# SDR2b – Short-chain dehydrogenase/reductase 2b, Arabidopsis thaliana

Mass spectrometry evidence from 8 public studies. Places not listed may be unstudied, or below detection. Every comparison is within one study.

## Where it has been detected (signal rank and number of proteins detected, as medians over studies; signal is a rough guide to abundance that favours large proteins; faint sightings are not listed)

* seed	#3000 of 7800 (1 study)
* root	#3600 of 7300 (2 studies, 3300 to 3900)
* seedling	#3600 of 6200 (2 studies, 3100 to 4100)

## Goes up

* endogenous peptides extracted from leaves of 6-week-old Arabidopsis thaliana plants | top1top2 double knockout vs wild type Col-0 | 8.3-fold (n=3)
* 12-day-old Arabidopsis thaliana seedlings | snap33-1 mutant vs wild type | 2.6-fold (n=3)
* Arabidopsis thaliana cell suspension cultures | light-grown vs dark-grown | quantified only in light (n=4)